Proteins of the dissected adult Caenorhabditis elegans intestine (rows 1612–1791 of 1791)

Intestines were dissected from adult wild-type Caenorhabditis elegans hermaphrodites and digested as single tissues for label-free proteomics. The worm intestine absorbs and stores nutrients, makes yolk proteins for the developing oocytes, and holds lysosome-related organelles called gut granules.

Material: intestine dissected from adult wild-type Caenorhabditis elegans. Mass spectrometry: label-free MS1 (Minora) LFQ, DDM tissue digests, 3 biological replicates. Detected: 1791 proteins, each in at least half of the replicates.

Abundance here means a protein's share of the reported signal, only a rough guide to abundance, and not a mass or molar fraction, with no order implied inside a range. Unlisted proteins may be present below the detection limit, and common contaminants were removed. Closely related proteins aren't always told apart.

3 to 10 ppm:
- acdh-13 Acyl CoA DeHydrogenase
- acin-1 ACINus (Mammalian Apoptotic Chromatin condensation Inducer in the Nucleus) homolog
- acox-3 Acyl-coenzyme A oxidase acox-3
- adh-5 Alcohol dehydrogenase class-3
- ajm-1 Apical junction molecule ajm-1
- alg-1 Protein argonaute
- alh-11 Aldedh domain-containing protein
- aprt-1 Adenine phosphoribosyltransferase
- argn-1 arginase
- arrd-25 Arrestin_C domain-containing protein
- arx-7 Actin-related protein 2/3 complex subunit 5
- C01B10.6 EGF-like domain-containing protein
- C13B4.1 Cytochrome b561 domain-containing protein
- C16C10.4 Probable histone deacetylase complex subunit SAP18
- C18C4.7 Golgin-84
- C25H3.7 GST_C_6 domain-containing protein
- C27H6.8 MYG1 protein C27H6.8
- C32D5.8 Thioredoxin domain-containing protein
- C32H11.4 CUB_2 domain-containing protein
- C34H4.1 Amine oxidase
- C36B7.6 Cleft lip and palate transmembrane protein 1 homolog
- C43E11.9 60S ribosome subunit biogenesis protein NIP7 homolog
- C49A9.9 FHA domain-containing protein
- C53H9.2 CP-type G domain-containing protein
- casc-3 Protein CASC3
- cbl-1 cystathionine gamma-lyase
- cec-1 Chromo domain-containing protein cec-1
- cec-5 Chromo domain-containing protein
- ceh-44 Homeobox protein cut-like ceh-44
- CELE_F01F1.15 DUF3456 domain-containing protein
- CELE_F07E5.5 CCHC-type domain-containing protein
- CELE_F09E5.11 Transmembrane protein 199
- CELE_F10C1.9 Lamin
- CELE_F16F9.4 Alpha/beta hydrolase fold-3 domain-containing protein
- CELE_F21D5.1 Phosphoacetylglucosamine mutase
- CELE_F28D9.4 Transmembrane protein 242
- CELE_F30F8.9 LETM1 domain-containing protein
- CELE_F36A2.9 Lipase_GDSL domain-containing protein
- CELE_F47B7.2 Sulfhydryl oxidase
- CELE_F53E10.1 MOSC domain-containing protein
- CELE_K02B12.7 Arf-GAP domain-containing protein
- CELE_K09E2.3 DUF1513 domain-containing protein
- CELE_K10D11.6 CUB_2 domain-containing protein
- CELE_M05D6.5 HIG1 domain-containing protein
- CELE_R05F9.6 phosphoglucomutase (alpha-D-glucose-1,6-bisphosphate-dependent)
- CELE_T01B7.5 Sas10 domain-containing protein
- CELE_T02D1.8 DUF4440 domain-containing protein
- CELE_W10G11.19 DUF4105 domain-containing protein
- CELE_Y32F6B.1 Solute carrier organic anion transporter family member
- CELE_Y46E12BL.2 NUC173 domain-containing protein
- CELE_Y54G11A.17 L51_S25_CI-B8 domain-containing protein
- CELE_Y95D11A.1 39S ribosomal protein L52, mitochondrial
- CELE_ZK1010.2 DUF155 domain-containing protein
- CELE_ZK792.5 Nucleolar protein 9
- cest-17 Carboxylic ester hydrolase
- cid-1 RNA uridylyltransferase
- clec-47 C-type lectin domain-containing protein
- clec-51 C-type LECtin
- clec-57 C-type LECtin
- cpg-1 Chondroitin proteoglycan 1
- cpn-1 CPN-1
- cps-6 Endonuclease G, mitochondrial
- cpt-1 carnitine O-palmitoyltransferase
- cyp-29a2 CYtochrome P450 family
- daf-31 N-alpha-acetyltransferase daf-31
- daf-36 Cholesterol 7-desaturase
- dcap-1 mRNA-decapping enzyme 1
- dhs-13 DeHydrogenases, Short chain
- dnc-3 DyNactin Complex component
- dnj-10 DnaJ homolog dnj-10
- dnj-9 J domain-containing protein
- dyn-1 Dynamin
- emb-4 AAA_12 domain-containing protein
- ergi-2 Endoplasmic Reticulum-Golgi Intermediate compartment
- erv-46 Endoplasmic Reticulum-Golgi Intermediate compartment
- exl-1 Chloride intracellular channel exl-1
- F08B12.4 Uncharacterized protein F08B12.4
- F26H9.5 Probable phosphoserine aminotransferase
- F54D5.7 Probable glutaryl-CoA dehydrogenase, mitochondrial
- frm-1 Moesin/ezrin/radixin homolog 1
- fut-1 Alpha-(1,3)-fucosyltransferase fut-1
- fzo-1 Transmembrane GTPase fzo-1
- gpa-17 G Protein, Alpha subunit
- grd-5 Ground-like domain-containing protein
- gst-13 Glutathione S-Transferase
- gst-20 Glutathione S-Transferase
- gst-28 Glutathione S-Transferase
- gut-2 U6 snRNA-associated Sm-like protein LSm2
- haf-3 HAlF transporter (PGP related)
- hint-1 Histidine triad nucleotide-binding protein 1
- hpo-6 CUB_2 domain-containing protein
- hrpa-2 Heterogeneous nuclear RibonucleoProtein (HnRNP) A homolog
- K12H4.3 Ribosome biogenesis protein BRX1 homolog
- lec-8 Probable galaptin lec-8
- lin-10 Protein lin-10
- mct-3 MFS domain-containing protein
- mfsd-8 MFS domain-containing protein
- mrpl-13 Mitochondrial Ribosomal Protein, Large
- mrpl-15 39S ribosomal protein L15, mitochondrial
- mrpl-19 Large ribosomal subunit protein bL19m
- mrpl-39 Mitochondrial Ribosomal Protein, Large
- mrpl-4 Mitochondrial Ribosomal Protein, Large
- mrpl-45 Large ribosomal subunit protein mL45
- mrps-10 Small ribosomal subunit protein uS10m
- mrps-11 Mitochondrial Ribosomal Protein, Small
- mrps-18C Large ribosomal subunit protein uL3m
- mrps-33 Mitochondrial Ribosomal Protein, Small
- mspn-1 Mitochondrial sorting homolog
- nape-1 N-acyl-phosphatidylethanolamine-hydrolyzing phospholipase D 1
- nft-1 Nitrilase and fragile histidine triad fusion protein NitFhit
- nkat-1 Aminotran_1_2 domain-containing protein
- nol-16 Nucleolar protein 16
- npl-4.2 Nuclear protein localization protein 4 homolog 2
- nsf-1 Vesicle-fusing ATPase
- pcp-5 Prolyl carboxy peptidase like protein 5
- pfd-6 Probable prefoldin subunit 6
- pho-5 Putative acid phosphatase 5
- ppm-1.A Protein phosphatase ppm-1.A
- pqn-89 Prion-like-(Q/N-rich)-domain-bearing protein
- prx-12 Peroxisome assembly protein 12
- prx-19 Putative peroxisomal biogenesis factor 19
- pyk-2 Pyruvate kinase
- R12E2.11 Orotate phosphoribosyltransferase
- rae-1 mRNA export factor rae-1
- raga-1 RAs-related GTP-binding protein A
- ran-4 Probable nuclear transport factor 2
- rbm-26 C3H1-type domain-containing protein
- rpb-2 DNA-directed RNA polymerase II subunit RPB2
- rpb-5 DNA-directed RNA polymerases I, II, and III subunit RPABC1
- rsp-8 RRM domain-containing protein
- rsr-1 PWI domain-containing protein
- sac-1 SAC domain-containing protein
- scav-3 SCAVenger receptor (CD36 family) related
- scav-6 SCAVenger receptor (CD36 family) related
- sftb-2 PSP domain-containing protein
- sftb-6 Splicing factor 3B subunit 6-like protein
- slc-30a9 Proton-coupled zinc antiporter SLC30A9, mitochondrial
- snx-1 PX domain-containing protein
- snx-3 PX domain-containing protein
- sup-26 SUPpressor
- T09A5.5 Uncharacterized protein T09A5.5
- T13F2.2 Putative RNA polymerase II transcriptional coactivator
- T19C3.4 Uncharacterized protein T19C3.4
- T19H12.2 Acidic leucine-rich nuclear phosphoprotein 32-related protein 2
- T28D9.1 Uncharacterized protein T28D9.1
- tag-229 YccV-like domain-containing protein
- tag-280 Transmembrane protein
- tag-281 Uncharacterized protein
- tcer-1 WW domain-containing protein
- tiar-1 Cytotoxic granule-associated RNA binding protein tiar-1
- timm-17B.1 Probable mitochondrial import inner membrane translocase subunit tim-17B.1
- toe-1 HEAT repeat-containing protein 1 homolog
- tsg-101 Tumor Susceptibility Gene homolog
- twf-2 TWinFilin actin binding protein homolog
- umps-1 Uridine 5'-monophosphate synthase
- unc-18 Acetylcholine regulator unc-18
- usp-5 Ubiquitin carboxyl-terminal hydrolase
- vpat-1 MFS domain-containing protein
- Y71F9B.2 Phosphatidate cytidylyltransferase, mitochondrial
- yars-1 Tyrosine--tRNA ligase
- ykt-6 YKT6 (Yeast v-SNARE) homolog
- ZC434.8 Probable arginine kinase ZC434.8
- zipt-2.1 Zrt (ZRT), Irt- (IRT-) like Protein Transporter
- ZK1236.5 Uncharacterized protein ZK1236.5

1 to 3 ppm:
- C16C10.8 Uncharacterized protein C16C10.8
- C30H6.9 Altered inheritance of mitochondria protein 36, mitochondrial
- CELE_Y48E1C.4 SnoaL-like domain-containing protein
- CELE_Y87G2A.13 Lysosomal cobalamin transporter
- cest-5.2 Carboxyl ESTerase domain containing
- gop-3 SAM50-like protein gop-3
- gst-39 Glutathione S-Transferase
- nck-1 NCK (Non-Catalytic region of tyrosine Kinase) adaptor protein family
- pfd-1 Probable prefoldin subunit 1
- rbm-39 RNA Binding Motif protein homolog
- rpb-6 Probable DNA-directed RNA polymerases I, II, and III subunit RPABC2
- sdpn-1 SynDaPiN (Synaptic dynamin binding protein) homolog
- snx-6 PX domain-containing protein
- teg-4 CPSF_A domain-containing protein
- ttr-35 TransThyretin-Related family domain
- ubc-6 UBC core domain-containing protein